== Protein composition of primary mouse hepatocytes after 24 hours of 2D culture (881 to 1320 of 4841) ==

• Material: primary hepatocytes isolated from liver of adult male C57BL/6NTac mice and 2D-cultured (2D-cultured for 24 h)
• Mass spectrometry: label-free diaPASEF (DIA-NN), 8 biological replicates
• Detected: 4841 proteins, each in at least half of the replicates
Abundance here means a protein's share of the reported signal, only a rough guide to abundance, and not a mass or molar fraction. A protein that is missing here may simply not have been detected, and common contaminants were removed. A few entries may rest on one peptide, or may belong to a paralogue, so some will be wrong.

• Acox2 [Q9QXD1]: 0.019%
• Ubxn1 [Q922Y1]: 0.019%
• Baat [Q91X34]: 0.019%
• Tjp2 [Q9Z0U1]: 0.019%
• Ubap2l [Q80X50]: 0.019%
• Rps17 [P63276]: 0.019%
• Saa3 [P04918]: 0.019%
• Stoml2 [Q99JB2]: 0.019%
• Sdf2l1 [Q9ESP1]: 0.019%
• Selenof [Q9ERR7]: 0.019%
• Itga5 [P11688]: 0.019%
• Usp14 [Q9JMA1]: 0.019%
• Mepce [Q8K3A9]: 0.019%
• Dpy30 [Q99LT0]: 0.019%
• Acsm5 [Q8BGA8]: 0.019%
• Rfwd3 [Q8CIK8]: 0.019%
• Ppl [Q9R269]: 0.019%
• Pacsin2 [Q9WVE8]: 0.019%
• Ddrgk1 [Q80WW9]: 0.019%
• Rpl18 [P35980]: 0.019%
• Ndufc2 [Q9CQ54]: 0.019%
• Rbm3 [O89086]: 0.019%
• Pfdn6 [Q03958]: 0.019%
• Slc22a27 [Q76M72]: 0.018%
• Cndp2 [Q9D1A2]: 0.018%
• S100a13 [P97352]: 0.018%
• Slc10a1 [O08705]: 0.018%
• Fam3c [Q91VU0]: 0.018%
• Stx12 [Q9ER00]: 0.018%
• Uroc1 [Q8VC12]: 0.018%
• Crkl [P47941]: 0.018%
• Pls3 [Q99K51]: 0.018%
• Mycbp [Q9EQS3]: 0.018%
• Cr1l [Q64735]: 0.018%
• Ndufv1 [Q91YT0]: 0.018%
• Slirp [Q9D8T7]: 0.018%
• Gbe1 [Q9D6Y9]: 0.018%
• Ephx1 [Q9D379]: 0.018%
• Rpl5 [P47962]: 0.018%
• Uqcr10 [Q8R1I1]: 0.018%
• Cgn [P59242]: 0.018%
• Eif3g [Q9Z1D1]: 0.018%
• Ranbp1 [P34022]: 0.018%
• Tmod3 [Q9JHJ0]: 0.018%
• Plin2 [P43883]: 0.018%
• Dhrs4 [Q99LB2]: 0.018%
• Aadat [Q9WVM8]: 0.018%
• Pfdn1 [Q9CWM4]: 0.018%
• Hax1 [O35387]: 0.018%
• Nat8f1 [Q9JIZ0]: 0.018%
• Snrpa [Q62189]: 0.018%
• Uba1 [Q02053]: 0.018%
• Pbld1 [Q9DCG6]: 0.018%
• Psmb6 [Q60692]: 0.018%
• Naca [P70670]: 0.018%
• Pdlim5 [Q8CI51]: 0.018%
• Snd1 [Q78PY7]: 0.018%
• Rps7 [P62082]: 0.018%
• Ifi35 [Q9D8C4]: 0.018%
• Enpp3 [Q6DYE8]: 0.018%
• Chmp4b [Q9D8B3]: 0.018%
• Lgmn [O89017]: 0.018%
• Tpr [F6ZDS4]: 0.018%
• Itpa [Q9D892]: 0.018%
• Parp9 [Q8CAS9]: 0.017%
• Arfgap2 [Q99K28]: 0.017%
• Mecr [Q9DCS3]: 0.017%
• Gar1 [Q9CY66]: 0.017%
• Dr1 [Q91WV0]: 0.017%
• Gaa [P70699]: 0.017%
• Ppid [Q9CR16]: 0.017%
• Slc22a1 [O08966]: 0.017%
• Hmgcl [P38060]: 0.017%
• Igbp1 [Q61249]: 0.017%
• Hmgn5 [Q9JL35]: 0.017%
• Ndufb6 [Q3UIU2]: 0.017%
• Naa30 [Q8CES0]: 0.017%
• Tmed4 [Q8R1V4]: 0.017%
• Cept1 [Q8BGS7]: 0.017%
• Mccc1 [Q99MR8]: 0.017%
• Rps27/Rps27l [Q6ZWU9]: 0.017%
• Gpt [Q8QZR5]: 0.017%
• Kpnb1 [P70168]: 0.017%
• Eif3k [Q9DBZ5]: 0.017%
• Cdh2 [P15116]: 0.017%
• Csad [Q9DBE0]: 0.017%
• Sdhaf2 [Q8C6I2]: 0.017%
• Adhfe1 [Q8R0N6]: 0.017%
• Bnip3l [Q9Z2F7]: 0.017%
• Mrps31 [Q61733]: 0.017%
• Dctn2 [Q99KJ8]: 0.017%
• Ptbp1 [P17225]: 0.017%
• Bax [Q07813]: 0.017%
• Scrib [Q80U72]: 0.017%
• Hp1bp3 [Q3TEA8]: 0.017%
• Arsb [P50429]: 0.017%
• Rplp0 [P14869]: 0.017%
• Bclaf1 [Q8K019]: 0.017%
• Rpl23 [P62830]: 0.017%
• Msn [P26041]: 0.017%
• Rps15a [P62245]: 0.017%
• Nars1 [Q8BP47]: 0.017%
• Ppm1g [Q61074]: 0.017%
• Nnt [Q61941]: 0.017%
• Edf1 [Q9JMG1]: 0.017%
• Ca14 [Q9WVT6]: 0.016%
• Kynu [Q9CXF0]: 0.016%
• Epn1 [Q80VP1]: 0.016%
• Pcbp2 [Q61990]: 0.016%
• Ppt1 [O88531]: 0.016%
• Ubap1 [Q8BH48]: 0.016%
• Tpp1 [O89023]: 0.016%
• Ctnnd1 [P30999]: 0.016%
• Tor1aip2 [Q8BYU6]: 0.016%
• Ndufa5 [Q9CPP6]: 0.016%
• Cstf2 [Q8BIQ5]: 0.016%
• Lrp1 [Q91ZX7]: 0.016%
• Rbbp7 [Q60973]: 0.016%
• Npc1 [O35604]: 0.016%
• Slc2a2 [P14246]: 0.016%
• Serpinc1 [P32261]: 0.016%
• Eps8l2 [Q99K30]: 0.016%
• Slc39a14 [Q75N73]: 0.016%
• Dnajb11 [Q99KV1]: 0.016%
• Arf5 [P84084]: 0.016%
• Cltc [Q68FD5]: 0.016%
• Vps26b [Q8C0E2]: 0.016%
• Apoo [Q9DCZ4]: 0.016%
• Psmd1 [Q3TXS7]: 0.016%
• Dek [Q7TNV0]: 0.016%
• Acsl5 [Q8JZR0]: 0.016%
• Zc3h15 [Q3TIV5]: 0.016%
• Taldo1 [Q93092]: 0.016%
• Dpyd [Q8CHR6]: 0.016%
• Pir [Q9D711]: 0.016%
• Reep6 [Q9JM62]: 0.016%
• Iyd [Q9DCX8]: 0.016%
• Gm4952 [Q5FW57]: 0.016%
• Dnajc11 [Q5U458]: 0.016%
• Rps4x [P62702]: 0.016%
• Sult1a1 [P52840]: 0.016%
• Ugt1a1 [Q63886]: 0.016%
• Eif6 [O55135]: 0.016%
• Cryz [P47199]: 0.016%
• Ddx3y/Ddx3x [Q62095]: 0.016%
• Bnip1 [Q6QD59]: 0.016%
• Ces2c [Q91WG0]: 0.016%
• Galm [Q8K157]: 0.016%
• Ybx3 [Q9JKB3]: 0.016%
• Mccc2 [Q3ULD5]: 0.016%
• Sec16a [E9QAT4]: 0.016%
• Slco1a1 [Q9QXZ6]: 0.016%
• Znf593 [Q9DB42]: 0.016%
• Ugt3a2 [Q8JZZ0]: 0.016%
• Pon3 [Q62087]: 0.016%
• A1cf [Q5YD48]: 0.016%
• Gclm [O09172]: 0.015%
• Taco1 [Q8K0Z7]: 0.015%
• Cops8 [Q8VBV7]: 0.015%
• Eif3c [Q8R1B4]: 0.015%
• Mtres1 [Q9CQF4]: 0.015%
• Api5 [O35841]: 0.015%
• Trim44 [Q9QXA7]: 0.015%
• Sars1 [P26638]: 0.015%
• Anp32e [P97822]: 0.015%
• Endog [O08600]: 0.015%
• Mtss1 [Q8R1S4]: 0.015%
• Tfam [P40630]: 0.015%
• Grsf1 [Q8C5Q4]: 0.015%
• Tnks1bp1 [P58871]: 0.015%
• Stbd1 [Q8C7E7]: 0.015%
• Hmgb3 [O54879]: 0.015%
• Nampt [Q99KQ4]: 0.015%
• Glyctk [Q8QZY2]: 0.015%
• Psma1 [Q9R1P4]: 0.015%
• Coa7 [Q921H9]: 0.015%
• Palmd [Q9JHU2]: 0.015%
• Mogs [Q80UM7]: 0.015%
• Txnrd1 [Q9JMH6]: 0.015%
• Coq7 [P97478]: 0.015%
• Lsm6 [P62313]: 0.015%
• Isy1 [Q69ZQ2]: 0.015%
• Nit2 [Q9JHW2]: 0.015%
• Elob [P62869]: 0.015%
• Tomm20 [Q9DCC8]: 0.015%
• Cand1 [Q6ZQ38]: 0.015%
• Spag9 [Q58A65]: 0.015%
• Ndufb11 [O09111]: 0.015%
• Dnttip2 [Q8R2M2]: 0.015%
• Usp5 [P56399]: 0.015%
• Snx1 [Q9WV80]: 0.015%
• Eif4a1 [P60843]: 0.015%
• Rdx [P26043]: 0.015%
• Eftud2 [O08810]: 0.015%
• Ostc [Q78XF5]: 0.015%
• Sar1a/Sar1b [P36536]: 0.015%
• Serpina1c [Q00896]: 0.015%
• Kpna2 [P52293]: 0.015%
• Cbx3/Cbx1 [P23198]: 0.015%
• Naxe [Q8K4Z3]: 0.015%
• Pdia5 [Q921X9]: 0.015%
• Mtfr1l [Q9CWE0]: 0.015%
• Sf3b1 [Q99NB9]: 0.015%
• Sec14l4 [Q8R0F9]: 0.015%
• Gldc [Q91W43]: 0.015%
• Faah [O08914]: 0.014%
• Rps13 [P62301]: 0.014%
• Hsd17b8 [P50171]: 0.014%
• Lpp [Q8BFW7]: 0.014%
• Psme3 [P61290]: 0.014%
• Iscu [Q9D7P6]: 0.014%
• Fdps [Q920E5]: 0.014%
• Pigr [O70570]: 0.014%
• Sdc4 [O35988]: 0.014%
• Galk1 [Q9R0N0]: 0.014%
• Snx2/Snx1 [Q9CWK8]: 0.014%
• Rpl27 [P61358]: 0.014%
• Ca5a [P23589]: 0.014%
• Emc8 [O70378]: 0.014%
• Cct2 [P80314]: 0.014%
• Dhrs7b [Q99J47]: 0.014%
• Gpt2 [Q8BGT5]: 0.014%
• Glod4 [Q9CPV4]: 0.014%
• Acacb [E9Q4Z2]: 0.014%
• Ptgr2 [Q8VDQ1]: 0.014%
• Atp1b3 [P97370]: 0.014%
• Acsl6 [Q91WC3]: 0.014%
• Akr1c13 [Q8VC28]: 0.014%
• Lrrfip1 [Q3UZ39]: 0.014%
• Clmn [Q8C5W0]: 0.014%
• Luc7l3 [Q5SUF2]: 0.014%
• Eea1 [Q8BL66]: 0.014%
• Cfdp1 [O88271]: 0.014%
• Mprip [P97434]: 0.014%
• Snx3 [O70492]: 0.014%
• Pcbd2 [Q9CZL5]: 0.014%
• Sf3a1 [Q8K4Z5]: 0.014%
• Cobll1 [Q3UMF0]: 0.014%
• Rbm14 [Q8C2Q3]: 0.014%
• Hnrnpc [Q9Z204]: 0.014%
• Prorsd1 [Q9D820]: 0.014%
• Hnrnpa1 [P49312]: 0.014%
• Pnp [P23492]: 0.014%
• Vwa8 [Q8CC88]: 0.014%
• Echdc2 [Q3TLP5]: 0.014%
• U2af1 [Q9D883]: 0.014%
• Pex5 [O09012]: 0.014%
• Cadm1 [Q8R5M8]: 0.014%
• Cyp2d11 [P24457]: 0.014%
• Larp1 [Q6ZQ58]: 0.014%
• Mocs2 [Q9Z224]: 0.014%
• Stx4 [P70452]: 0.014%
• Sf3b5 [Q923D4]: 0.014%
• Paics [Q9DCL9]: 0.014%
• Nup62 [Q63850]: 0.014%
• Eif3a [P23116]: 0.014%
• Ddost [O54734]: 0.014%
• Hgd [O09173]: 0.014%
• Clns1a [Q61189]: 0.014%
• Sephs1 [Q8BH69]: 0.014%
• RTRAF [Q9CQE8]: 0.014%
• Clpx [Q9JHS4]: 0.014%
• Lrrfip2 [Q91WK0]: 0.014%
• Abcg2 [Q7TMS5]: 0.014%
• Ssbp1 [Q9CYR0]: 0.014%
• Dpys [Q9EQF5]: 0.014%
• Strn [O55106]: 0.014%
• Hmgb2/Hmgb1 [P30681]: 0.014%
• Samm50 [Q8BGH2]: 0.014%
• Macrod1 [Q922B1]: 0.014%
• Cd81 [P35762]: 0.014%
• Zc3h11a [Q6NZF1]: 0.013%
• Rps16 [P14131]: 0.013%
• Cyp4a12b/Cyp4a12a [A2A974]: 0.013%
• Nop56 [Q9D6Z1]: 0.013%
• Rpl30 [P62889]: 0.013%
• Pex19 [Q8VCI5]: 0.013%
• Atad3a [Q925I1]: 0.013%
• Lamtor1 [Q9CQ22]: 0.013%
• Hprt1 [P00493]: 0.013%
• Ddx21 [Q9JIK5]: 0.013%
• Rhob/Rhoc/Rhoa [P62746]: 0.013%
• Os9 [Q8K2C7]: 0.013%
• H3-5/H3c1/H3c2/… [P02301]: 0.013%, detected in 7 of 8
• Slc25a20 [Q9Z2Z6]: 0.013%
• Rpl3 [P27659]: 0.013%
• Aspg [A0JNU3]: 0.013%
• Napa [Q9DB05]: 0.013%
• Nono [Q99K48]: 0.013%
• Ccs [Q9WU84]: 0.013%
• Stam [P70297]: 0.013%
• Pzp [Q61838]: 0.013%
• Psmd11 [Q8BG32]: 0.013%
• Lamtor5 [Q9D1L9]: 0.013%
• Decr2 [Q9WV68]: 0.013%
• Ik [Q9Z1M8]: 0.013%
• Enpep [P16406]: 0.013%
• Vamp8 [O70404]: 0.013%
• Keg1 [Q9DCY0]: 0.013%
• Cyp2c54 [Q6XVG2]: 0.013%
• Rps2 [P25444]: 0.013%
• Prpf40a [Q9R1C7]: 0.013%
• Acadsb [Q9DBL1]: 0.013%
• Scly [Q9JLI6]: 0.013%
• Cct4 [P80315]: 0.013%
• Sds [Q8VBT2]: 0.013%
• Ddx1 [Q91VR5]: 0.013%
• Ctsc [P97821]: 0.013%
• Itih2 [Q61703]: 0.013%
• Hnrnpdl [Q9Z130]: 0.013%
• Dnaja1 [P63037]: 0.013%
• Steap4 [Q923B6]: 0.013%
• F2 [P19221]: 0.013%
• Cnpy3 [Q9DAU1]: 0.013%
• Pura [P42669]: 0.013%
• Gstm2 [P15626]: 0.013%
• Rwdd1 [Q9CQK7]: 0.013%
• Numa1 [E9Q7G0]: 0.013%
• Rpl24 [Q8BP67]: 0.013%
• Psmb1 [O09061]: 0.013%
• Sh3gl1 [Q62419]: 0.013%
• Oxsr1 [Q6P9R2]: 0.013%
• Eva1a [Q91WM6]: 0.013%
• Aip [O08915]: 0.013%
• Lcn2 [P11672]: 0.013%
• Rdh7 [O88451]: 0.013%
• Srp14 [P16254]: 0.012%
• Eif1a/Eif1ax [Q60872]: 0.012%
• Hal [P35492]: 0.012%
• Rab7a [P51150]: 0.012%
• Pawr [Q925B0]: 0.012%
• Erc1 [Q99MI1]: 0.012%
• Mtx1 [P47802]: 0.012%
• Pef1 [Q8BFY6]: 0.012%
• Emc10 [Q3TAS6]: 0.012%
• Gcat [O88986]: 0.012%
• Pmm1/Pmm2 [O35621]: 0.012%
• Ifitm3 [Q9CQW9]: 0.012%
• Lrpprc [Q6PB66]: 0.012%
• Capza2 [P47754]: 0.012%
• Cd1d1 [P11609]: 0.012%
• Acly [Q91V92]: 0.012%
• Tnip1 [Q9WUU8]: 0.012%
• Nat8f2 [Q8CHQ9]: 0.012%
• Nudcd2 [Q9CQ48]: 0.012%
• Arpp19/Ensa [P56212]: 0.012%
• Gsta2/Gsta1 [P10648]: 0.012%
• Fip1l1 [Q9D824]: 0.012%
• Sdhaf4 [Q8BTE0]: 0.012%
• Spcs2 [Q9CYN2]: 0.012%
• Slc25a1 [Q8JZU2]: 0.012%
• Cpox [P36552]: 0.012%
• Pgd [Q9DCD0]: 0.012%
• Acad11 [Q80XL6]: 0.012%
• Copa [Q8CIE6]: 0.012%
• Nup50 [Q9JIH2]: 0.012%
• Slc25a22 [Q9D6M3]: 0.012%
• Paf1 [Q8K2T8]: 0.012%
• Stx7 [O70439]: 0.012%
• Rangap1 [P46061]: 0.012%
• Lsm3 [P62311]: 0.012%
• Lrrc47 [Q505F5]: 0.012%
• Ran [P62827]: 0.012%
• Cmc2 [Q8K199]: 0.012%
• Vars1 [Q9Z1Q9]: 0.012%
• Cdk5rap3 [Q99LM2]: 0.012%
• Mcee [Q9D1I5]: 0.012%
• Psmc2 [P46471]: 0.012%
• Abcb11 [Q9QY30]: 0.012%
• Ganab [Q8BHN3]: 0.012%
• Srsf6 [Q3TWW8]: 0.012%
• Cyp7b1 [Q60991]: 0.012%
• Orm2/Orm1 [P07361]: 0.012%
• Pecr [Q99MZ7]: 0.012%
• Atp11c [Q9QZW0]: 0.012%
• Atp5mj [P56379]: 0.012%
• Fam107b [Q3TGF2]: 0.012%
• Yap1 [P46938]: 0.012%
• Ltn1 [Q6A009]: 0.012%
• Rexo2 [Q9D8S4]: 0.012%
• Ywhae [P62259]: 0.012%
• Prodh [Q9WU79]: 0.012%
• Pxmp4 [Q9JJW0]: 0.012%
• Acat2 [Q8CAY6]: 0.012%
• Hnrnpl [Q8R081]: 0.012%
• Acad9 [Q8JZN5]: 0.012%
• Cdh1 [P09803]: 0.012%
• Rack1 [P68040]: 0.012%
• Mtch2 [Q791V5]: 0.012%
• Gns [Q8BFR4]: 0.012%
• Gmfb [Q9CQI3]: 0.012%
• Dnm1l [Q8K1M6]: 0.011%
• Acss2 [Q9QXG4]: 0.011%
• Atxn2l [Q7TQH0]: 0.011%
• Pnn [O35691]: 0.011%
• Slc2a1 [P17809]: 0.011%
• Habp4 [Q9JKS5]: 0.011%
• Cd38 [P56528]: 0.011%
• Ddx39a/Ddx39b [Q8VDW0]: 0.011%
• Pkm [P52480]: 0.011%
• Apool [Q78IK4]: 0.011%
• Zbtb8os [Q505B7]: 0.011%
• Znrd2 [P56873]: 0.011%
• Bcl2l13 [P59017]: 0.011%
• S100a11 [P50543]: 0.011%
• Txndc15 [Q6P6J9]: 0.011%
• H6pd [Q8CFX1]: 0.011%
• Gpi [P06745]: 0.011%
• Ccdc51 [Q3URS9]: 0.011%
• Sptbn1 [Q62261]: 0.011%
• Atl3 [Q91YH5]: 0.011%
• Ndufaf3 [Q9JKL4]: 0.011%
• Rpl14 [Q9CR57]: 0.011%
• Atp6v1f [Q9D1K2]: 0.011%
• Cd14 [P10810]: 0.011%
• Rps11 [P62281]: 0.011%
• G3bp2 [P97379]: 0.011%
• Eif3f [Q9DCH4]: 0.011%
• Eif2b4 [Q61749]: 0.011%
• Cct5 [P80316]: 0.011%
• Pm20d1 [Q8C165]: 0.011%
• Trnt1 [Q8K1J6]: 0.011%
• Hsd17b13 [Q8VCR2]: 0.011%
• Pspc1 [Q8R326]: 0.011%
• Hgs [Q99LI8]: 0.011%
• Uso1 [Q9Z1Z0]: 0.011%
• Auh [Q9JLZ3]: 0.011%
• Mrps22 [Q9CXW2]: 0.011%
• Myg1 [Q9JK81]: 0.011%
• Pak2 [Q8CIN4]: 0.011%
• Rnf213 [E9Q555]: 0.011%
• Irgm1 [Q60766]: 0.011%
• Cct3 [P80318]: 0.011%
• Gstt2 [Q61133]: 0.011%
• Srsf9 [Q9D0B0]: 0.011%
• Pals1 [Q9JLB2]: 0.011%
• Wasf2 [Q8BH43]: 0.011%
• Atad1 [Q9D5T0]: 0.011%
• Srrm1 [Q52KI8]: 0.011%
• Ube2k [P61087]: 0.011%